**Blood serum proteome of male mice across diet-induced obesity and weight loss (1 to 210 of 843)**

Serum was collected from male mice made obese on a high-calorie diet and at later points after they lost the weight. It was digested directly without the lysis step used for solid tissues and measured by data-independent acquisition mass spectrometry. The list pools all diet and timepoint groups, so it describes circulating proteins in general, not any one state.

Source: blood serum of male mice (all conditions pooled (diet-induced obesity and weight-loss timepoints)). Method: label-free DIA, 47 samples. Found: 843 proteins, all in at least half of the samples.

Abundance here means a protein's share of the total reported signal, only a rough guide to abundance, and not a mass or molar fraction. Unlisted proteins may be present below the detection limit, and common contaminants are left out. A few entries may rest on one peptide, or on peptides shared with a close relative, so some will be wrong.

Alb (Albumin): 31%; Apoa1 (Apolipoprotein A-I): 13%; Tf (Serotransferrin): 6.4%; Pzp (Pregnancy zone protein): 4.1%; Apoa2 (Apolipoprotein A-II): 3%; Hpx (Hemopexin): 3%; Serpina1d (Alpha-1-antitrypsin 1-4): 2.4%; P01878 (Ig alpha chain C region): 1.6%; Hbb-b1 (Hemoglobin subunit beta-1): 1.6%; Ighm (Immunoglobulin heavy constant mu): 1.4%; Ahsg (Alpha-2-HS-glycoprotein): 1.4%; Kng1 (Kininogen-1): 1.2%; Ces1c (Carboxylesterase 1C): 1.2%; Apoa4 (Apolipoprotein A-IV): 1%; Fga (Fibrinogen alpha chain): 1%; Mug1 (Murinoglobulin-1): 0.97%; Hba (Hemoglobin subunit alpha): 0.97%; Gc (Vitamin D-binding protein): 0.9%; C3 (Complement C3): 0.83%; Igkc (Immunoglobulin kappa constant): 0.77%; Gsn (Gelsolin): 0.74%; Apoh (Beta-2-glycoprotein 1): 0.7%; Itih4 (Inter alpha-trypsin inhibitor, heavy chain 4): 0.6%; Ambp (Protein AMBP): 0.59%; Plg (Plasminogen): 0.57%; Apoc1 (Apolipoprotein C-I): 0.48%; Cp (Ceruloplasmin): 0.43%; Cfb (Complement factor B): 0.43%.
Hp (Haptoglobin): 0.4%; F2 (Prothrombin): 0.4%; Serpinc1 (Antithrombin-III): 0.38%; Cfh (Complement factor H): 0.38%; Clu (Clusterin): 0.37%; Pf4 (Platelet factor 4): 0.33%; Ighg2b (Immunoglobulin heavy constant gamma 2B): 0.32%; Cfd (Complement factor D): 0.31%; Vtn (Vitronectin): 0.27%; Hrg (Histidine-rich glycoprotein): 0.25%; Ttr (Transthyretin): 0.25%; Apoc3 (Apolipoprotein C-III): 0.25%; C5 (Complement C5): 0.22%; Itih2 (Inter-alpha-trypsin inhibitor heavy chain H2): 0.21%; Klkb1 (Plasma kallikrein): 0.21%; Fetub (Fetuin-B): 0.21%; Apoe (Apolipoprotein E): 0.19%; Cfi (Complement factor I): 0.19%; Afm (Afamin): 0.18%; Cpn2 (Carboxypeptidase N subunit 2): 0.18%; Serpina1e (Alpha-1-antitrypsin 1-5): 0.18%; Cd5l (CD5 antigen-like): 0.17%; Rbp4 (Retinol-binding protein 4): 0.17%; Serpina1a (Alpha-1-antitrypsin 1-1): 0.16%; Jchain (Immunoglobulin J chain): 0.16%; Itih1 (Inter-alpha-trypsin inhibitor heavy chain H1): 0.15%; C4bpa (C4b-binding protein): 0.15%; Inhca (Inhibitor of carbonic anhydrase): 0.15%.
Gpx3 (Glutathione peroxidase 3): 0.15%; C9 (Complement component C9): 0.14%; P03987 (Ig gamma-3 chain C region): 0.14%; Pon1 (Serum paraoxonase/arylesterase 1): 0.14%; Serpina6 (Corticosteroid-binding globulin): 0.13%; Thbs1 (Thrombospondin-1): 0.13%; P06330 (Ig heavy chain V region AC38 205.12): 0.13%; P01864 (Ig gamma-2A chain C region secreted form): 0.12%; P01671 (Ig kappa chain V-III region PC 7175): 0.12%; Serping1 (Plasma protease C1 inhibitor): 0.12%; Agt (Angiotensinogen): 0.12%; H2-D1 (H-2 class I histocompatibility antigen, D-B alpha chain): 0.11%; Ighg1 (Ig gamma-1 chain C region secreted form): 0.1%; Itih3 (Inter-alpha-trypsin inhibitor heavy chain H3): 0.1%; C8a (Complement component C8 alpha chain): 0.097%; C8b (Complement component C8 beta chain): 0.097%; F12 (Coagulation factor XII): 0.097%; Orm1 (Alpha-1-acid glycoprotein 1): 0.097%; F10 (Coagulation factor X): 0.097%; Lum (Lumican): 0.093%; Il1rap (Interleukin-1 receptor accessory protein): 0.088%; Apob (Apolipoprotein B-100): 0.088%; C4b (Complement C4-B): 0.087%; Serpinf2 (Alpha-2-antiplasmin): 0.082%; Fn1 (Fibronectin): 0.08%; C8g (Complement component C8 gamma chain): 0.078%; Selenop (Selenoprotein P): 0.075%; H2-Q10 (H-2 class I histocompatibility antigen, Q10 alpha chain): 0.073%.
Apoc2 (Apolipoprotein C-II): 0.071%; Ces1 (Liver carboxylesterase 1): 0.069%; Iglc2 (Ig lambda-2 chain C region): 0.061%; Ighv1-62-3/Ighv1-72 (Ig heavy chain V region 1-62-3): 0.06%; Lcat (Phosphatidylcholine-sterol acyltransferase): 0.06%; P04945 (Ig kappa chain V-VI region NQ2-6.1): 0.058%; Azgp1 (Zinc-alpha-2-glycoprotein): 0.057%; Mbl2 (Mannose-binding protein C): 0.056%; Apod (Apolipoprotein D): 0.054%; Cpn1 (Carboxypeptidase N catalytic chain): 0.054%; F13b (Coagulation factor XIII B chain): 0.05%; P01648 (Ig kappa chain V-V region HP 91A3): 0.049%; P01723 (Ig lambda-1 chain V region): 0.048%; Saa4 (Serum amyloid A-4 protein): 0.048%; Idh1 (Isocitrate dehydrogenase [NADP] cytoplasmic): 0.047%; Actb (Actin, cytoplasmic 1): 0.043%; Hgfac (Hepatocyte growth factor activator serine protease): 0.041%; Gp1ba (Platelet glycoprotein Ib alpha chain): 0.04%; P01654 (Ig kappa chain V-III region PC 2880/PC 1229): 0.039%; Mbl1 (Mannose-binding protein A): 0.039%; P01631 (Ig kappa chain V-II region 26-10): 0.036%; Cfp (Properdin): 0.036%; Serpina7 (Thyroxine-binding globulin): 0.036%; Gpld1 (Phosphatidylinositol-glycan-specific phospholipase D): 0.036%; Fcn1 (Ficolin-1): 0.034%; C1qc (Complement C1q subcomponent subunit C): 0.033%; Rassf8 (Ras association domain-containing protein 8): 0.033%; Pkm (Pyruvate kinase PKM): 0.031%.
Lifr (Leukemia inhibitory factor receptor): 0.031%; Ecm1 (Extracellular matrix protein 1): 0.03%; Apom (Apolipoprotein M): 0.03%; Pltp (Phospholipid transfer protein): 0.029%; Pglyrp2 (N-acetylmuramoyl-L-alanine amidase): 0.028%; C1ra (Complement C1r-A subcomponent): 0.027%; Qsox1 (Sulfhydryl oxidase 1): 0.026%; Ckm (Creatine kinase M-type): 0.026%; C1s1 (Complement C1s-1 subcomponent): 0.026%; Csf1r (Macrophage colony-stimulating factor 1 receptor): 0.026%; Serpinf1 (Pigment epithelium-derived factor): 0.026%; P01801 (Ig heavy chain V-III region J606): 0.025%; Serpina3k (Serine protease inhibitor A3K): 0.024%; B2m (Beta-2-microglobulin): 0.024%; F5 (Coagulation factor V): 0.024%; P18528 (Ig heavy chain V region 6.96): 0.024%; C1qa (Complement C1q subcomponent subunit A): 0.024%; Masp2 (Mannan-binding lectin serine protease 2): 0.024%; F9 (Coagulation factor IX): 0.023%; Osbpl3 (Oxysterol-binding protein-related protein 3): 0.023%; Efemp1 (EGF-containing fibulin-like extracellular matrix protein 1): 0.022%; Serpina3m (Serine protease inhibitor A3M): 0.021%; Pros1 (Vitamin K-dependent protein S): 0.02%; Cpb2 (Carboxypeptidase B2): 0.019%; Igfals (Insulin-like growth factor-binding protein complex acid labile subunit): 0.019%; C1qb (Complement C1q subcomponent subunit B): 0.019%; Vwf (von Willebrand factor): 0.019%; Ubb/Ubc/Rps27a/… (Polyubiquitin-B): 0.018%.
Masp1 (Mannan-binding lectin serine protease 1): 0.018%; Proc (Vitamin K-dependent protein C): 0.018%; P01665 (Ig kappa chain V-III region PC 7043): 0.017%; Fbln1 (Fibulin-1): 0.017%; P03977 (Ig kappa chain V-III region 50S10.1): 0.017%, seen in 45 of 47; Ces2e (Pyrethroid hydrolase Ces2e): 0.016%; Btd (Biotinidase): 0.015%; Amy1 (Alpha-amylase 1): 0.015%; Mb (Myoglobin): 0.015%; Pi16 (Peptidase inhibitor 16): 0.015%; Scgb1a1 (Uteroglobin): 0.014%; P01646 (Ig kappa chain V-V region HP 123E6): 0.014%; Tcn2 (Transcobalamin-2): 0.014%; Vcam1 (Vascular cell adhesion protein 1): 0.014%; Proz (Vitamin K-dependent protein Z): 0.014%; Clec3b (Tetranectin): 0.014%; Serpina3n (Serine protease inhibitor A3N): 0.013%; Ctsb (Cathepsin B): 0.013%; Pigr (Polymeric immunoglobulin receptor): 0.013%; Apcs (Serum amyloid P-component): 0.013%; Serpind1 (Heparin cofactor 2): 0.012%; P01741 (Ig heavy chain V region): 0.012%, seen in 46 of 47; P01787 (Ig heavy chain V regions TEPC 15/S107/HPCM1/HPCM2/HPCM3): 0.012%; Serpina10 (Protein Z-dependent protease inhibitor): 0.012%; Ifnar2 (Interferon alpha/beta receptor 2): 0.012%; Aldoa (Fructose-bisphosphate aldolase A): 0.012%; F13a1 (Coagulation factor XIII A chain): 0.012%; Psap (Prosaposin): 0.011%.
P01638 (Ig kappa chain V-V region L6): 0.011%; Crp (C-reactive protein): 0.011%; Sod3 (Extracellular superoxide dismutase [Cu-Zn]): 0.011%; Ighv1-84 (Immunoglobulin heavy variable 1-84): 0.011%; Psmb2 (Proteasome subunit beta type-2): 0.011%; Mapk8ip3 (C-Jun-amino-terminal kinase-interacting protein 3): 0.011%; C2 (Complement C2): 0.011%; P18525 (Ig heavy chain V region 5-84): 0.01%; Dlgap4/Themis3 (Disks large-associated protein 4): 0.01%; Map7d1 (MAP7 domain-containing protein 1): 0.01%; Prdx2 (Peroxiredoxin-2): 0.0099%; Cpq (Carboxypeptidase Q): 0.0097%; Egfr (Epidermal growth factor receptor): 0.0096%; Lyz2 (Lysozyme C-2): 0.0093%; P01660 (Ig kappa chain V-III region PC 3741/TEPC 111): 0.0092%; Igkv6-17 (Immunoglobulin kappa chain variable 6-17): 0.0089%; Adipoq (Adiponectin): 0.0089%, seen in 46 of 47; Spp2 (Secreted phosphoprotein 24): 0.0088%; Bche (Cholinesterase): 0.0088%; Ctla2a (Protein CTLA-2-alpha): 0.0085%; Srgn (Serglycin): 0.0084%; H2-Q8 (H-2 class I histocompatibility antigen, Q8 alpha chain): 0.0082%; Grn (Progranulin): 0.0082%; P01729 (Ig lambda-2 chain V region MOPC 315): 0.0082%, seen in 46 of 47; Igkv12-41 (Immunoglobulin kappa chain variable 12-41): 0.0082%; Lcp1 (Plastin-2): 0.0081%; Apoc4 (Apolipoprotein C-IV): 0.008%; Serpina1b (Alpha-1-antitrypsin 1-2): 0.008%.
Aldob (Fructose-bisphosphate aldolase B): 0.0079%; Gapdh (Glyceraldehyde-3-phosphate dehydrogenase): 0.0078%; Acat2 (Acetyl-CoA acetyltransferase, cytosolic): 0.0078%; Mdh1 (Malate dehydrogenase, cytoplasmic): 0.0077%; Cela1 (Chymotrypsin-like elastase family member 1): 0.0076%; Mup3 (Major urinary protein 3): 0.0075%, seen in 46 of 47; Lamp1 (Lysosome-associated membrane glycoprotein 1): 0.0075%, seen in 46 of 47; Timp3 (Metalloproteinase inhibitor 3): 0.0075%; P04940 (Ig kappa chain V-VI region NQ2-17.4.1): 0.0074%; Eno1 (Alpha-enolase): 0.0071%; Tgfbi (Transforming growth factor-beta-induced protein ig-h3): 0.0071%; Pvalb (Parvalbumin alpha): 0.0069%, seen in 46 of 47; Ly6e (Lymphocyte antigen 6E): 0.0069%; Thbs4 (Thrombospondin-4): 0.0069%.

Albumin, apolipoproteins A-I and A-II, transferrin and hemopexin lead the list, as expected for mouse serum, followed by complement factors, protease inhibitors such as murinoglobulin and alpha-1-antitrypsin, and immunoglobulins. Hemoglobin chains and platelet factor 4 point to some red cell lysis and platelet release during clotting. Pregnancy zone protein ranks high; it is a major alpha-2-macroglobulin-family protein in mouse blood and is not specific to pregnancy.